**PI 16:0_20:4;O**

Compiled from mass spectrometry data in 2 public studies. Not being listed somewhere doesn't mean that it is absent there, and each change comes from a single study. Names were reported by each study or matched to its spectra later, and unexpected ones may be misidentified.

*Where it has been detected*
- MDA-MB-231 cells (Homo sapiens) | 1 study

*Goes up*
- 1 µM RSL3 vs DMSO, 2 h [human MDA-MB-231 breast cancer cells]: 3.2x (n=5)
- 10 µM RSL3 vs DMSO, 2 h [human MDA-MB-231 breast cancer cells]: 3.8x (n=6)
- 1 µM RSL3 (2 h) vs DMSO [human MDA-MB-231 breast cancer cells]: 3.6x (n=6)
- 1 µM compound 1 (2 h) vs DMSO [human MDA-MB-231 breast cancer cells]: 5.4x (n=3)
- 3 µM compound 1 (2 h) vs DMSO [human MDA-MB-231 breast cancer cells]: 9.8x (n=3)
- 10 µM compound 1 (2 h) vs DMSO [human MDA-MB-231 breast cancer cells]: 15x (n=3); this study has 3 more such comparisons

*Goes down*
- Zeb1 knockdown vs control shRNA, DMSO, 2 h [human MDA-MB-231 breast cancer cells]: 2.4x (n=3)
- Zeb1 knockdown vs control shRNA, 1 µM RSL3, 2 h [human MDA-MB-231 breast cancer cells]: 2x (n=3)
- RSL3 plus ferrostatin-1 vs RSL3 alone, 1 µM RSL3 for 2 h [human MDA-MB-231 breast cancer cells]: 4.6x (n=3)